FGF7 – Fibroblast growth factor 7 in Homo sapiens

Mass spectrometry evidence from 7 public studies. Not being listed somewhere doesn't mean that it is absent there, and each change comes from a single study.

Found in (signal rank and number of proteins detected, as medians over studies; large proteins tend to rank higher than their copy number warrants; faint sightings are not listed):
thoracic aorta — #1300 of 6800 (1 study)
carotid atherosclerotic plaque — #1500 of 4400 (1 study)

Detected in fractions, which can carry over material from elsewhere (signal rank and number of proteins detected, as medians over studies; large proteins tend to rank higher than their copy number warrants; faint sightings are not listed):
pancreatic stellate cells, culture medium — #160 of 2100 (1 study)
ASC52telo cells, extracellular vesicles — #570 of 3700 (1 study)
mesenchymal stromal cells, extracellular vesicles — #500 of 2200 (1 study)
bone marrow mesenchymal stromal cells, culture medium — #550 of 1900 (1 study)

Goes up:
crenolanib vs PDGFB, in conditioned medium of human pancreatic stellate cells: 2.1-fold (n=3)

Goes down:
CHIR99021 vs untreated, in concentrated conditioned medium of human bone marrow-derived multipotent stromal cells cultured in serum-free medium: 5.8-fold (n=4)
CHIR99021 plus IFN-gamma vs untreated, in concentrated conditioned medium of human bone marrow-derived multipotent stromal cells cultured in serum-free medium: 4-fold (n=4)